# Zea mays LOC100273134 (14-3-3-like protein)

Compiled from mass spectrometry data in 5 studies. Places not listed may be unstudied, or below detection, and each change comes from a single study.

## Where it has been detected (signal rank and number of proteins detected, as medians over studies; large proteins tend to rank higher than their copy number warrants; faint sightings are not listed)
• leaf; no. 290 of 1700 (1 study)
• root; no. 1400 of 3700 (2 studies, 980 to 1700)

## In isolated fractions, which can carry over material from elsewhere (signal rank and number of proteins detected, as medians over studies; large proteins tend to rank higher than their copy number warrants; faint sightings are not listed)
• root apoplast, apoplastic fluid; no. 86 of 1200 (1 study)
• leaf, depleted of abundant proteins; no. 310 of 2100 (1 study)

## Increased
• drought (10 days) vs well-watered, in inbred B73, in RuBisCO-depleted leaf extracts of maize inbred B73: 2× (n=3)